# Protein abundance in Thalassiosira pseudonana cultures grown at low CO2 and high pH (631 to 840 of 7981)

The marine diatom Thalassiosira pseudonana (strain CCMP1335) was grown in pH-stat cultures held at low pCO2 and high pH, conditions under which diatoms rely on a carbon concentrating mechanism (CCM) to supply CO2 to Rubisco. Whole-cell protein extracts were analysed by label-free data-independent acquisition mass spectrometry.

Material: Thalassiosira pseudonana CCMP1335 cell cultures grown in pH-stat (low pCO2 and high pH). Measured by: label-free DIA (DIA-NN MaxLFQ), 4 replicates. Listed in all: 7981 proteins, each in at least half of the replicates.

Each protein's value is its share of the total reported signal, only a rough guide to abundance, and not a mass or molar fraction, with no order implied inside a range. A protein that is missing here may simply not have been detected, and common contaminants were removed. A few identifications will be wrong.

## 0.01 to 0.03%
Long-chain-fatty-acid--CoA ligase (ACS1); S-adenosylmethionine synthase (AMS2); asparagine synthase (glutamine-hydrolyzing) (ANS1); Adp-ribosylation factor 1 (ARF1); Aspartate-ammonia ligase (ASA); Argininosuccinate lyase (ASL); Coatomer subunit alpha (COP1); Coatomer subunit gamma (COP4); Cytochrome c oxidase subunit 1 (cox1); Cysteine synthase (CYS2); Acyl-[acyl-carrier-protein] desaturase (DES7); Eukaryotic translation initiation factor 6 (eIF6); Elongation of fatty acids protein (ELO1); Obg-like ATPase 1 (GBP1); HSF-type DNA-binding domain-containing protein (HSF7); Heat shock protein (HSP70_2); isoleucine--tRNA ligase (ITS2); Dihydrolipoamide acetyltransferase component of pyruvate dehydrogenase complex (LAT2); Fucoxanthin chl a/c light-harvesting protein, major type (Lhcf10); Fucoxanthin chlorophyll a/c protein 6 (Lhcf6); Fucoxanthin chl a/c light-harvesting protein, lhcr type (Lhcr1); Fucoxanthin chlorophyll a/c protein-LI818 clade (Lhcx6_1); Complex I-75kD (nad11).
ADP,ATP carrier protein (NTT1); phosphoenolpyruvate carboxylase (PEPC2); Phosphoglycerate mutase (PGAM1); 6-phosphogluconate dehydrogenase, decarboxylating (PGD1); Phosphoglycolate phosphatase (PGP); Phosphomannomutase (PMM1); Proteasome subunit beta (PSB4); Proteasome subunit beta (PSB6); Proteasome subunit beta (PSB7); Proteasome subunit beta (PSB_3); Ribonucleoside-diphosphate reductase (RIR1_1); RL44, ribosomal protein 44 60S large ribosomal subunit (RL44); 26S proteasome regulatory subunit RPN1 2 (RPN1); DNA-directed RNA polymerase subunit alpha (rpoA); DNA-directed RNA polymerase subunit beta'' (rpoC2); 26S proteasome ATPase regulatory subunit 6 (RPT6); T-complex protein 1 subunit gamma (TCP1); PDZ domain-containing protein (THAPSDRAFT_10189); Transmembrane protein (THAPSDRAFT_11169); Methyltransferase type 11 domain-containing protein (THAPSDRAFT_11247); Plastid lipid-associated protein/fibrillin conserved domain-containing protein (THAPSDRAFT_1219); Dehydrogenase E1 component domain-containing protein (THAPSDRAFT_16169); DNA primase (THAPSDRAFT_1622).
Protein kinase domain-containing protein (THAPSDRAFT_16961); SET domain-containing protein (THAPSDRAFT_1820); CRAL-TRIO domain-containing protein (THAPSDRAFT_1875); Chromatin target of PRMT1 protein C-terminal domain-containing protein (THAPSDRAFT_1981); Uncharacterized protein (THAPSDRAFT_20572); Uncharacterized protein (THAPSDRAFT_20577); Mitochondrial carrier protein (THAPSDRAFT_20731); PPM-type phosphatase domain-containing protein (THAPSDRAFT_20791); Uncharacterized protein (THAPSDRAFT_20924); Uncharacterized protein (THAPSDRAFT_20931); DUF6824 domain-containing protein (THAPSDRAFT_20989); Uncharacterized protein (THAPSDRAFT_21058); Exportin-1/Importin-beta-like domain-containing protein (THAPSDRAFT_21533); NADH dehydrogenase [ubiquinone] 1 alpha subcomplex subunit 12 (THAPSDRAFT_21599); ATP-grasp domain-containing protein (THAPSDRAFT_21612); J domain-containing protein (THAPSDRAFT_21734); H/ACA ribonucleoprotein complex subunit (THAPSDRAFT_22276); TRUD domain-containing protein (THAPSDRAFT_22356); Uncharacterized protein (THAPSDRAFT_22382); Uncharacterized protein (THAPSDRAFT_22383); peptidylprolyl isomerase (THAPSDRAFT_22497); SET domain-containing protein (THAPSDRAFT_22642); ApaG domain-containing protein (THAPSDRAFT_22763).
Heat shock protein Hsp90 (THAPSDRAFT_22766); T-complex protein 1 subunit epsilon (THAPSDRAFT_23102); Acetolactate synthase (THAPSDRAFT_23175); Uncharacterized protein (THAPSDRAFT_23205); Fatty acid desaturase domain-containing protein (THAPSDRAFT_23292); WSC domain-containing protein (THAPSDRAFT_23684); Major facilitator superfamily (MFS) profile domain-containing protein (THAPSDRAFT_23782); PH domain-containing protein (THAPSDRAFT_23829); fumarate hydratase (THAPSDRAFT_24123); TOG domain-containing protein (THAPSDRAFT_24146); Uncharacterized protein (THAPSDRAFT_24335); indole-3-glycerol-phosphate synthase (THAPSDRAFT_24501); Uncharacterized protein (THAPSDRAFT_24506); Uncharacterized protein (THAPSDRAFT_24545); W2 domain-containing protein (THAPSDRAFT_24550); Uncharacterized protein (THAPSDRAFT_24566); Nudix hydrolase domain-containing protein (THAPSDRAFT_24628); SEC63 domain-containing protein (THAPSDRAFT_25508); phenylalanine--tRNA ligase (THAPSDRAFT_25960); Ornithine cyclodeaminase (THAPSDRAFT_260953); phosphoacetylglucosamine mutase (THAPSDRAFT_260958); Sulfate transporter (THAPSDRAFT_261147); JAB1/MPN/MOV34 metalloenzyme domain-containing protein (THAPSDRAFT_26140).
Sulfotransferase domain-containing protein (THAPSDRAFT_261711); Polysaccharide biosynthesis protein C-terminal domain-containing protein (THAPSDRAFT_262116); chitin synthase (THAPSDRAFT_262146); Chromate transporter (THAPSDRAFT_262849); Signal peptidase complex catalytic subunit SEC11 (THAPSDRAFT_26418); Nadh-ubiquinone oxidoreductase (THAPSDRAFT_264347); Serine-threonine kinase receptor-associated protein (THAPSDRAFT_26686); Uncharacterized protein (THAPSDRAFT_268061); aspartate--tRNA ligase (THAPSDRAFT_268068); Transmembrane 9 superfamily member (THAPSDRAFT_268610); ATP sulfurylase (THAPSDRAFT_269714); Coatomer COPII (THAPSDRAFT_269747); Metalloprotease (THAPSDRAFT_269863); Glutathione s-transferase (THAPSDRAFT_269866); Peptidase M14 domain-containing protein (THAPSDRAFT_270048); Serine-threonine kinase receptor-associated protein (THAPSDRAFT_270087); TOG domain-containing protein (THAPSDRAFT_270116); Uncharacterized protein (THAPSDRAFT_270233); Mg-protoporphyrin IX chelatase (THAPSDRAFT_270340); Phosphoribosylaminoimidazole-succinocarboxamide synthase, chloroplastic (THAPSDRAFT_270389); Eukaryotic translation initiation factor 5B (THAPSDRAFT_273); Methylenetetrahydrofolate dehydrogenase (THAPSDRAFT_27550); Eukaryotic translation initiation factor 3 subunit 8 (THAPSDRAFT_28441).
chitin synthase (THAPSDRAFT_28825); Thioredoxin domain-containing protein (THAPSDRAFT_28842); Phosphoribosylformylglycinamidine synthase (THAPSDRAFT_30301); Translation initiation factor IF-1, chloroplastic (THAPSDRAFT_30939); RNA helicase (THAPSDRAFT_31037); peptidylprolyl isomerase (THAPSDRAFT_31535); glucose-6-phosphate 1-epimerase (THAPSDRAFT_31636); lipoyl synthase (THAPSDRAFT_31845); Sm protein B (THAPSDRAFT_31859); Band 7 domain-containing protein (THAPSDRAFT_32022); Uncharacterized protein (THAPSDRAFT_3229); cGMP-dependent protein kinase (THAPSDRAFT_32704); Serine/threonine-protein phosphatase (THAPSDRAFT_32827); ABC transporter (THAPSDRAFT_33580); Protein kinase domain-containing protein (THAPSDRAFT_33798); peptidylprolyl isomerase (THAPSDRAFT_33855); PCI domain-containing protein (THAPSDRAFT_34018); Tubulin/FtsZ 2-layer sandwich domain-containing protein (THAPSDRAFT_3438); guanylate kinase (THAPSDRAFT_3448); biotin synthase (THAPSDRAFT_34585); Uncharacterized protein (THAPSDRAFT_34618); Uncharacterized protein (THAPSDRAFT_3560); Eukaryotic translation initiation factor 3 subunit L (THAPSDRAFT_35933).
peptidylprolyl isomerase (THAPSDRAFT_36431); Translation initiation factor IF2/IF5 domain-containing protein (THAPSDRAFT_36456); Myosin motor domain-containing protein (THAPSDRAFT_36563); diaminopimelate epimerase (THAPSDRAFT_36614); HTH cro/C1-type domain-containing protein (THAPSDRAFT_37137); peptidylprolyl isomerase (THAPSDRAFT_37277); Small nuclear ribonucleoprotein Sm D2 (THAPSDRAFT_37430); Insulysin (THAPSDRAFT_37621); Uncharacterized protein (THAPSDRAFT_37942); Secondary thiamine-phosphate synthase enzyme (THAPSDRAFT_37948); Plant heme peroxidase family profile domain-containing protein (THAPSDRAFT_38800); glutamate--tRNA ligase (THAPSDRAFT_38909); V-type h-atpase subunit (THAPSDRAFT_39173); Mitochondrial carrier protein (THAPSDRAFT_3932); non-specific serine/threonine protein kinase (THAPSDRAFT_39539); E2F/DP family winged-helix DNA-binding domain-containing protein (THAPSDRAFT_3973); Ubiquitin carboxyl-terminal hydrolase (THAPSDRAFT_39802); Glycerol-3-phosphate dehydrogenase [NAD(+)] (THAPSDRAFT_40073); ABC transporter domain-containing protein (THAPSDRAFT_40554); V-type proton ATPase subunit a (THAPSDRAFT_40728); Transmembrane 9 superfamily member (THAPSDRAFT_40868); arginine--tRNA ligase (THAPSDRAFT_42213); glutamate--tRNA ligase (THAPSDRAFT_42226).
UTP-monosaccharide-1-phosphate uridylyltransferase (THAPSDRAFT_42326); histidine--tRNA ligase (THAPSDRAFT_42621); Cytochrome c1 (THAPSDRAFT_42867); VTC domain-containing protein (THAPSDRAFT_43150); Uncharacterized protein (THAPSDRAFT_4462); RCC1-like domain-containing protein (THAPSDRAFT_4612); NAD(P)-binding domain-containing protein (THAPSDRAFT_4718); Uncharacterized protein (THAPSDRAFT_4820); Uncharacterized protein (THAPSDRAFT_4888); Uncharacterized protein (THAPSDRAFT_508); DUF3727 domain-containing protein (THAPSDRAFT_5108); Uncharacterized protein (THAPSDRAFT_5246); Uncharacterized protein (THAPSDRAFT_5322); Uncharacterized protein (THAPSDRAFT_6155); Uncharacterized protein (THAPSDRAFT_6580); HMG box domain-containing protein (THAPSDRAFT_7714); TauD/TfdA-like domain-containing protein (THAPSDRAFT_8073); PDZ domain-containing protein (THAPSDRAFT_8293); Coronin (THAPSDRAFT_8387); Serine protease (THAPSDRAFT_875); Galectin (THAPSDRAFT_8768); Replication termination factor 2 (THAPSDRAFT_8849); HSF-type DNA-binding domain-containing protein (THAPSDRAFT_9353).
FCP1 homology domain-containing protein (THAPSDRAFT_9361); NAD(P)-binding domain-containing protein (THAPSDRAFT_9467); Mitochondrial carrier protein (THAPSDRAFT_9512); Synaptobrevin (THAPSDRAFT_9617); Trigger factor ribosome-binding bacterial domain-containing protein (THAPSDRAFT_9720); DNA topoisomerase 1 (THAPSDRAFT_9772); Limiting CO2-inducible protein B/C beta carbonyic anhydrase domain-containing protein (THAPSDRAFT_bd1765); SCP domain-containing protein (THAPSDRAFT_bd1821); Eukaryotic translation initiation factor 3 subunit D (THAPSDRAFT_bd96); Uncharacterized protein (THAPS_14106); FHA domain-containing protein (THAPS_23410); Uncharacterized protein (THAPS_23534); DUF7495 domain-containing protein (THAPS_23556); 20 kDa chaperonin, chloroplastic (THAPS_263181); chitin synthase (THAPS_263298); Aminopeptidase (THAPS_269937); Plastid division protein FtsZ (THAPS_270352); V-type proton ATPase subunit C (THAPS_29053); CTP synthase (THAPS_35527); Uncharacterized protein (THAPS_38207); Uncharacterized protein (THAPS_6736); Uncharacterized protein (THAPS_6932); Thiamin biosynthesis protein (THI1).
Sugar phosphate transporter domain-containing protein (Tpt4); E2 ubiquitin-conjugating enzyme (ubc1); Uncharacterized AAA domain-containing protein ycf46 (ycf46).